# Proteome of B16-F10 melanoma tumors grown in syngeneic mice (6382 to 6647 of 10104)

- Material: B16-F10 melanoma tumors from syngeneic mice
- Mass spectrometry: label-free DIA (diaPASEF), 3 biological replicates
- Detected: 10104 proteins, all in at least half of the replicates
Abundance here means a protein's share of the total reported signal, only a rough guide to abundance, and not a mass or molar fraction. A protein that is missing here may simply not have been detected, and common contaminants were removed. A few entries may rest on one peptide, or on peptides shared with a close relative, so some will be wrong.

| rank | gene | protein name | amount (ppm) |
| --- | --- | --- | --- |
| 6382 | Kbtbd4 | Kelch repeat and BTB domain-containing protein 4 | 7.1 |
| 6383 | Khdc4 | KH homology domain-containing protein 4 | 7.1 |
| 6384 | Fbxo5 | F-box only protein 5 | 7.1 |
| 6385 | Kifbp | KIF-binding protein | 7.1 |
| 6386 | Acy3 | N-acyl-aromatic-L-amino acid amidohydrolase (carboxylate-forming) | 7.1 |
| 6387 | Trim21 | E3 ubiquitin-protein ligase TRIM21 | 7.1 |
| 6388 | Casp9 | Caspase-9 | 7.1 |
| 6389 | Mpeg1 | Macrophage-expressed gene 1 protein | 7.1 |
| 6390 | Rmdn2 | Regulator of microtubule dynamics protein 2 | 7.1 |
| 6391 | Stk16 | Serine/threonine-protein kinase 16 | 7.1 |
| 6392 | P18528 | Ig heavy chain V region 6.96 | 7.1 |
| 6393 | Ube2f | NEDD8-conjugating enzyme UBE2F | 7.1 |
| 6394 | Marchf6 | E3 ubiquitin-protein ligase MARCHF6 | 7.1 |
| 6395 | Mis12 | Protein MIS12 homolog | 7.1 |
| 6396 | Scyl3 | Protein-associating with the carboxyl-terminal domain of ezrin | 7.1 |
| 6397 | Ctu1 | Cytoplasmic tRNA 2-thiolation protein 1 | 7.1 |
| 6398 | Ubn2 | Ubinuclein-2 | 7.1 |
| 6399 | Stambpl1 | AMSH-like protease | 7.1 |
| 6400 | Uqcr11 | Cytochrome b-c1 complex subunit 10 | 7 |
| 6401 | Ncoa2 | Nuclear receptor coactivator 2 | 7 |
| 6402 | Wdr24 | GATOR2 complex protein WDR24 | 7 |
| 6403 | Dhps | Deoxyhypusine synthase | 7 |
| 6404 | Tnnc2 | Troponin C, skeletal muscle | 7 |
| 6405 | Slc2a6 | Solute carrier family 2, facilitated glucose transporter member 6 | 7 |
| 6406 | Serpina10 | Protein Z-dependent protease inhibitor | 7 |
| 6407 | Arg2 | Arginase-2, mitochondrial | 7 |
| 6408 | C8b | Complement component C8 beta chain | 7 |
| 6409 | Dck | Deoxycytidine kinase | 7 |
| 6410 | Tbpl1 | TATA box-binding protein-like 1 | 7 |
| 6411 | Sdc1 | Syndecan-1 | 7 |
| 6412 | Fanca | Fanconi anemia group A protein homolog | 7 |
| 6413 | Steap1 | STEAP1 protein | 7 |
| 6414 | Igkv5-48 | Immunoglobulin kappa variable 5-48 | 7 |
| 6415 | Wdr62 | WD repeat-containing protein 62 | 7 |
| 6416 | Efhd1 | EF-hand domain-containing protein D1 | 7 |
| 6417 | Stat5a | Signal transducer and activator of transcription 5A | 7 |
| 6418 | Cnot6l | CCR4-NOT transcription complex subunit 6-like | 7 |
| 6419 | Coro2b | Coronin-2B | 7 |
| 6420 | Mtf2 | Metal-response element-binding transcription factor 2 | 7 |
| 6421 | Jph2 | Junctophilin-2 | 7 |
| 6422 | Tgif2 | Homeobox protein TGIF2 | 7 |
| 6423 | Tmem208 | Transmembrane protein 208 | 7 |
| 6424 | Arg1 | Arginase-1 | 7 |
| 6425 | Ciao3 | Cytosolic iron-sulfur assembly component 3 | 7 |
| 6426 | Arih2 | E3 ubiquitin-protein ligase ARIH2 | 7 |
| 6427 | Scrn3 | Secernin-3 | 6.9 |
| 6428 | Ap5m1 | AP-5 complex subunit mu-1 | 6.9 |
| 6429 | Dlgap5 | Disks large-associated protein 5 | 6.9 |
| 6430 | Abca4 | Retinal-specific phospholipid-transporting ATPase ABCA4 | 6.9 |
| 6431 | Rcbtb1 | RCC1 and BTB domain-containing protein 1 | 6.9 |
| 6432 | P01638 | Ig kappa chain V-V region L6 | 6.9 |
| 6433 | Dock5 | Dedicator of cytokinesis protein 5 | 6.9 |
| 6434 | Tsc22d1 | TSC22 domain family protein 1 | 6.9 |
| 6435 | Cdk13 | Cyclin-dependent kinase 13 | 6.9 |
| 6436 | Dstyk | Dual serine/threonine and tyrosine protein kinase | 6.9 |
| 6437 | Tmtc4 | Protein O-mannosyl-transferase TMTC4 | 6.9 |
| 6438 | Twnk | Twinkle mtDNA helicase | 6.9 |
| 6439 | Wipf3 | WAS/WASL-interacting protein family member 3 | 6.9 |
| 6440 | Brap | BRCA1-associated protein | 6.9 |
| 6441 | Bsdc1 | BSD domain-containing protein 1 | 6.9 |
| 6442 | Mocs2 | Molybdopterin synthase sulfur carrier subunit | 6.9 |
| 6443 | Gbp1 | Guanylate-binding protein 1 | 6.9 |
| 6444 | Aox3 | Aldehyde oxidase 3 | 6.9 |
| 6445 | Xpc | DNA repair protein complementing XP-C cells homolog | 6.9 |
| 6446 | Parp14 | Protein mono-ADP-ribosyltransferase PARP14 | 6.9 |
| 6447 | Mbtd1 | MBT domain-containing protein 1 | 6.9 |
| 6448 | Nhlrc3 | NHL repeat-containing protein 3 | 6.9 |
| 6449 | Rrn3 | RNA polymerase I-specific transcription initiation factor RRN3 | 6.9 |
| 6450 | Paqr6 | Membrane progestin receptor delta | 6.9 |
| 6451 | Ythdc2 | 3'-5' RNA helicase YTHDC2 | 6.9 |
| 6452 | Actr8 | Actin-related protein 8 | 6.9 |
| 6453 | Arfgap3 | ADP-ribosylation factor GTPase-activating protein 3 | 6.9 |
| 6454 | Phxr5 | Putative per-hexamer repeat protein 5 | 6.9 |
| 6455 | Fez2 | Fasciculation and elongation protein zeta-2 | 6.9 |
| 6456 | Mto1 | 5-taurinomethyluridine-[tRNA] synthase subunit MTO1, mitochondrial | 6.9 |
| 6457 | Cdip1 | Cell death-inducing p53-target protein 1 | 6.9 |
| 6458 | Gemin8 | Gem-associated protein 8 | 6.9 |
| 6459 | Acvrl1 | Activin receptor type-1-like | 6.9 |
| 6460 | Lrp8 | Low-density lipoprotein receptor-related protein 8 | 6.9 |
| 6461 | Pex19 | Peroxisomal biogenesis factor 19 | 6.9 |
| 6462 | Nphp1 | Nephrocystin-1 | 6.9 |
| 6463 | Q8R092 | Protein C1orf43 homolog | 6.9 |
| 6464 | Fars2 | Phenylalanine--tRNA ligase, mitochondrial | 6.8 |
| 6465 | Smyd3 | Histone-lysine N-methyltransferase SMYD3 | 6.8 |
| 6466 | Pik3ip1 | Phosphoinositide-3-kinase-interacting protein 1 | 6.8 |
| 6467 | Serpine1 | Plasminogen activator inhibitor 1 | 6.8 |
| 6468 | Zfx | Zinc finger X-chromosomal protein | 6.8 |
| 6469 | Tpst2 | Protein-tyrosine sulfotransferase 2 | 6.8 |
| 6470 | Mzt2 | Mitotic-spindle organizing protein 2 | 6.8 |
| 6471 | Prnp | Major prion protein | 6.8 |
| 6472 | Atg4a | Cysteine protease ATG4A | 6.8 |
| 6473 | Acd | Adrenocortical dysplasia protein | 6.8 |
| 6474 | Shtn1 | Shootin-1 | 6.8 |
| 6475 | Traf6 | TNF receptor-associated factor 6 | 6.8 |
| 6476 | Ino80 | Chromatin-remodeling ATPase INO80 | 6.8 |
| 6477 | Selp | P-selectin | 6.8 |
| 6478 | Chic2 | Cysteine-rich hydrophobic domain-containing protein 2 | 6.8 |
| 6479 | Phaf1 | Phagosome assembly factor 1 | 6.8 |
| 6480 | Cd14 | Monocyte differentiation antigen CD14 | 6.8 |
| 6481 | Fbxo6 | F-box only protein 6 | 6.8 |
| 6482 | Rhbdd2 | Rhomboid domain-containing protein 2 | 6.8 |
| 6483 | Cnot6 | CCR4-NOT transcription complex subunit 6 | 6.8 |
| 6484 | S100a16 | Protein S100-A16 | 6.8 |
| 6485 | Baz2b | Bromodomain adjacent to zinc finger domain protein 2B | 6.8 |
| 6486 | Depdc5 | GATOR1 complex protein DEPDC5 | 6.8 |
| 6487 | Evc | EvC complex member EVC | 6.8 |
| 6488 | Ncapd3 | Condensin-2 complex subunit D3 | 6.8 |
| 6489 | Cep170b | Centrosomal protein of 170 kDa protein B | 6.8 |
| 6490 | Mbd1 | Methyl-CpG-binding domain protein 1 | 6.8 |
| 6491 | Spire1 | Protein spire homolog 1 | 6.8 |
| 6492 | Synrg | Synergin gamma | 6.8 |
| 6493 | Ell | RNA polymerase II elongation factor ELL | 6.8 |
| 6494 | Fbxl6 | F-box/LRR-repeat protein 6 | 6.8 |
| 6495 | Ube2l6 | Ubiquitin/ISG15-conjugating enzyme E2 L6 | 6.8 |
| 6496 | Atxn1 | Ataxin-1 | 6.8 |
| 6497 | Phf8 | Histone lysine demethylase PHF8 | 6.8 |
| 6498 | Ppp6r2 | Serine/threonine-protein phosphatase 6 regulatory subunit 2 | 6.7 |
| 6499 | Cd99 | CD99 antigen | 6.7 |
| 6500 | Plxna3 | Plexin-A3 | 6.7 |
| 6501 | Alx1 | ALX homeobox protein 1 | 6.7 |
| 6502 | Med13 | Mediator of RNA polymerase II transcription subunit 13 | 6.7 |
| 6503 | Cir1 | Corepressor interacting with RBPJ 1 | 6.7 |
| 6504 | Ifngr1 | Interferon gamma receptor 1 | 6.7 |
| 6505 | Mef2a | Myocyte-specific enhancer factor 2A | 6.7 |
| 6506 | Ubtd2 | Ubiquitin domain-containing protein 2 | 6.7 |
| 6507 | Map3k2 | Mitogen-activated protein kinase kinase kinase 2 | 6.7 |
| 6508 | Zdhhc16 | Palmitoyltransferase ZDHHC16 | 6.7 |
| 6509 | Cox17 | Cytochrome c oxidase copper chaperone | 6.7 |
| 6510 | Mfap3 | Microfibril-associated glycoprotein 3 | 6.7 |
| 6511 | Commd6 | COMM domain-containing protein 6 | 6.7 |
| 6512 | Pla2g2e | Group IIE secretory phospholipase A2 | 6.7 |
| 6513 | Dse | Dermatan-sulfate epimerase | 6.7 |
| 6514 | Adgra2 | Adhesion G protein-coupled receptor A2 | 6.7 |
| 6515 | Slc12a6 | Solute carrier family 12 member 6 | 6.7 |
| 6516 | Gpx7 | Glutathione peroxidase 7 | 6.7 |
| 6517 | Nqo1 | NAD(P)H dehydrogenase [quinone] 1 | 6.7 |
| 6518 | Zmym3 | Zinc finger MYM-type protein 3 | 6.7 |
| 6519 | P01630 | Ig kappa chain V-II region 7S34.1 | 6.7 |
| 6520 | Psmg4 | Proteasome assembly chaperone 4 | 6.7 |
| 6521 | Tnrc6a | Trinucleotide repeat-containing gene 6A protein | 6.7 |
| 6522 | Ptk7 | Inactive tyrosine-protein kinase 7 | 6.7 |
| 6523 | Trip10 | Cdc42-interacting protein 4 | 6.7 |
| 6524 | Tmem35b | Transmembrane protein 35B | 6.7 |
| 6525 | Lztr1 | Leucine-zipper-like transcriptional regulator 1 | 6.7 |
| 6526 | Pyroxd2 | Pyridine nucleotide-disulfide oxidoreductase domain-containing protein 2 | 6.7 |
| 6527 | Haus7 | HAUS augmin-like complex subunit 7 | 6.6 |
| 6528 | Gtf2h5 | General transcription factor IIH subunit 5 | 6.6 |
| 6529 | Cdk12 | Cyclin-dependent kinase 12 | 6.6 |
| 6530 | Kcmf1 | E3 ubiquitin-protein ligase KCMF1 | 6.6 |
| 6531 | Gprc5b | G-protein coupled receptor family C group 5 member B | 6.6 |
| 6532 | Vps13b | Intermembrane lipid transfer protein VPS13B | 6.6 |
| 6533 | Zwint | Outer kinetochore KNL1 complex subunit ZWINT | 6.6 |
| 6534 | Impact | Protein IMPACT | 6.6 |
| 6535 | Ctsg | Cathepsin G | 6.6 |
| 6536 | Thnsl1 | Threonine synthase-like 1 | 6.6 |
| 6537 | Nt5e | 5'-nucleotidase | 6.6 |
| 6538 | Serpine2 | Glia-derived nexin | 6.6 |
| 6539 | Tfb2m | Dimethyladenosine transferase 2, mitochondrial | 6.6 |
| 6540 | Cdc45 | Cell division control protein 45 homolog | 6.6 |
| 6541 | Napsa | Napsin-A | 6.6 |
| 6542 | Plcl2 | Inactive phospholipase C-like protein 2 | 6.6 |
| 6543 | Cdc27 | Cell division cycle protein 27 homolog | 6.6 |
| 6544 | Slc20a1 | Sodium-dependent phosphate transporter 1 | 6.6 |
| 6545 | Epg5 | Ectopic P granules protein 5 homolog | 6.6 |
| 6546 | Tmem51 | Transmembrane protein 51 | 6.6 |
| 6547 | Lrrc15 | Leucine-rich repeat-containing protein 15 | 6.6 |
| 6548 | Msr1 | Macrophage scavenger receptor types I and II | 6.6 |
| 6549 | Btnl9 | Butyrophilin-like protein 9 | 6.6 |
| 6550 | Cep68 | Centrosomal protein of 68 kDa | 6.6 |
| 6551 | Dhx34 | Probable ATP-dependent RNA helicase DHX34 | 6.6 |
| 6552 | Tusc3 | Dolichyl-diphosphooligosaccharide--protein glycosyltransferase subunit TUSC3 | 6.6 |
| 6553 | Orai2 | Protein orai-2 | 6.6 |
| 6554 | Zhx1 | Zinc fingers and homeoboxes protein 1 | 6.6 |
| 6555 | Tbc1d8b | TBC1 domain family member 8B | 6.6 |
| 6556 | Slc9a8 | Sodium/hydrogen exchanger 8 | 6.5 |
| 6557 | Vps8 | Vacuolar protein sorting-associated protein 8 homolog | 6.5 |
| 6558 | Nusap1 | Nucleolar and spindle-associated protein 1 | 6.5 |
| 6559 | Mcts2 | Malignant T-cell-amplified sequence 2 | 6.5 |
| 6560 | Ncf2 | Neutrophil cytosol factor 2 | 6.5 |
| 6561 | Trappc10 | Trafficking protein particle complex subunit 10 | 6.5 |
| 6562 | Sytl4 | Synaptotagmin-like protein 4 | 6.5 |
| 6563 | Snx16 | Sorting nexin-16 | 6.5 |
| 6564 | Anapc10 | Anaphase-promoting complex subunit 10 | 6.5 |
| 6565 | Abcc3 | ATP-binding cassette sub-family C member 3 | 6.5 |
| 6566 | Sinhcaf | SIN3-HDAC complex-associated factor | 6.5 |
| 6567 | Mast2 | Microtubule-associated serine/threonine-protein kinase 2 | 6.5 |
| 6568 | Fbxo45 | F-box/SPRY domain-containing protein 1 | 6.5 |
| 6569 | Cdh2 | Cadherin-2 | 6.5 |
| 6570 | Actr6 | Actin-related protein 6 | 6.5 |
| 6571 | Cdan1 | Codanin-1 | 6.5 |
| 6572 | Ubr3 | E3 ubiquitin-protein ligase UBR3 | 6.5 |
| 6573 | Limd2 | LIM domain-containing protein 2 | 6.5 |
| 6574 | Magi1 | Membrane-associated guanylate kinase, WW and PDZ domain-containing protein 1 | 6.5 |
| 6575 | Ly6e | Lymphocyte antigen 6E | 6.5 |
| 6576 | B3GNT2 | N-acetyllactosaminide beta-1,3-N-acetylglucosaminyltransferase 2 | 6.5 |
| 6577 | Ift140 | Intraflagellar transport protein 140 homolog | 6.5 |
| 6578 | Aen | Apoptosis-enhancing nuclease | 6.5 |
| 6579 | Cenph | Centromere protein H | 6.5 |
| 6580 | Ccdc88c | Protein Daple | 6.5 |
| 6581 | Tcf25 | Ribosome quality control complex subunit TCF25 | 6.5 |
| 6582 | Gmip | GEM-interacting protein | 6.5 |
| 6583 | Unc5c | Netrin receptor UNC5C | 6.5 |
| 6584 | Dnah8 | Dynein axonemal heavy chain 8 | 6.5 |
| 6585 | Msh3 | DNA mismatch repair protein Msh3 | 6.5 |
| 6586 | Abhd4 | (Lyso)-N-acylphosphatidylethanolamine lipase | 6.5 |
| 6587 | Cpb2 | Carboxypeptidase B2 | 6.5 |
| 6588 | Gltp | Glycolipid transfer protein | 6.5 |
| 6589 | Rhbdf1 | Inactive rhomboid protein 1 | 6.5 |
| 6590 | Dock3 | Dedicator of cytokinesis protein 3 | 6.5 |
| 6591 | Mns1 | Meiosis-specific nuclear structural protein 1 | 6.5 |
| 6592 | Slc66a3 | Solute carrier family 66 member 3 | 6.5 |
| 6593 | Relb | Transcription factor RelB | 6.5 |
| 6594 | Mcoln3 | Mucolipin-3 | 6.4 |
| 6595 | Metap1d | Methionine aminopeptidase 1D, mitochondrial | 6.4 |
| 6596 | Plaur | Urokinase plasminogen activator surface receptor | 6.4 |
| 6597 | Rnf145 | RING finger protein 145 | 6.4 |
| 6598 | Tlk2 | Serine/threonine-protein kinase tousled-like 2 | 6.4 |
| 6599 | Mospd3 | Motile sperm domain-containing protein 3 | 6.4 |
| 6600 | Selenop | Selenoprotein P | 6.4 |
| 6601 | Zmiz1 | Zinc finger MIZ domain-containing protein 1 | 6.4 |
| 6602 | Spast | Spastin | 6.4 |
| 6603 | Camsap1 | Calmodulin-regulated spectrin-associated protein 1 | 6.4 |
| 6604 | Clstn1 | Calsyntenin-1 | 6.4 |
| 6605 | Traf7 | E3 ubiquitin-protein ligase TRAF7 | 6.4 |
| 6606 | Rgl2 | Ral guanine nucleotide dissociation stimulator-like 2 | 6.4 |
| 6607 | Slc28a2 | Sodium/nucleoside cotransporter 2 | 6.4 |
| 6608 | Fxyd5 | FXYD domain-containing ion transport regulator 5 | 6.4 |
| 6609 | Prpf18 | Pre-mRNA-splicing factor 18 | 6.4 |
| 6610 | Ogg1 | N-glycosylase/DNA lyase | 6.4 |
| 6611 | Sdhaf2 | Succinate dehydrogenase assembly factor 2, mitochondrial | 6.4 |
| 6612 | Emilin2 | EMILIN-2 | 6.4 |
| 6613 | Ap4s1 | AP-4 complex subunit sigma-1 | 6.4 |
| 6614 | Afg1l | AFG1-like ATPase | 6.4 |
| 6615 | Sox13 | Transcription factor SOX-13 | 6.4 |
| 6616 | Dip2a | Disco-interacting protein 2 homolog A | 6.4 |
| 6617 | S100a8 | Protein S100-A8 | 6.4 |
| 6618 | H2-Q7 | H-2 class I histocompatibility antigen, Q7 alpha chain | 6.4 |
| 6619 | Chtf8 | Chromosome transmission fidelity protein 8 homolog | 6.4 |
| 6620 | Uaca | Uveal autoantigen with coiled-coil domains and ankyrin repeats | 6.4 |
| 6621 | Fnbp1l | Formin-binding protein 1-like | 6.4 |
| 6622 | Bcl10 | B-cell lymphoma/leukemia 10 | 6.4 |
| 6623 | Scrn2 | Secernin-2 | 6.4 |
| 6624 | Sgk3 | Serine/threonine-protein kinase Sgk3 | 6.4 |
| 6625 | Pank4 | 4'-phosphopantetheine phosphatase | 6.4 |
| 6626 | Xdh | Xanthine dehydrogenase/oxidase | 6.3 |
| 6627 | Ca13 | Carbonic anhydrase 13 | 6.3 |
| 6628 | Map3k7 | Mitogen-activated protein kinase kinase kinase 7 | 6.3 |
| 6629 | Ccdc59 | Thyroid transcription factor 1-associated protein 26 | 6.3 |
| 6630 | C9 | Complement component C9 | 6.3 |
| 6631 | Alas1 | 5-aminolevulinate synthase, non-specific, mitochondrial | 6.3 |
| 6632 | Kif16b | Kinesin-like protein KIF16B | 6.3 |
| 6633 | Lama5 | Laminin subunit alpha-5 | 6.3 |
| 6634 | Polr3d | DNA-directed RNA polymerase III subunit RPC4 | 6.3 |
| 6635 | Abca7 | ATP-binding cassette sub-family A member 7 | 6.3 |
| 6636 | Micall1 | MICAL-like protein 1 | 6.3 |
| 6637 | Map2k7 | Dual specificity mitogen-activated protein kinase kinase 7 | 6.3 |
| 6638 | Ccdc61 | Centrosomal protein CCDC61 | 6.3 |
| 6639 | Gmpr | GMP reductase 1 | 6.3 |
| 6640 | Egln3 | Prolyl hydroxylase EGLN3 | 6.3 |
| 6641 | Bclaf3 | BCLAF1 and THRAP3 family member 3 | 6.3 |
| 6642 | Fcn1 | Ficolin-1 | 6.3 |
| 6643 | Dtx2 | Probable E3 ubiquitin-protein ligase DTX2 | 6.3 |
| 6644 | Nol12 | Nucleolar protein 12 | 6.3 |
| 6645 | Dsg2 | Desmoglein-2 | 6.3 |
| 6646 | Znf428 | Zinc finger protein 428 | 6.3 |
| 6647 | Tbc1d24 | TBC1 domain family member 24 | 6.3 |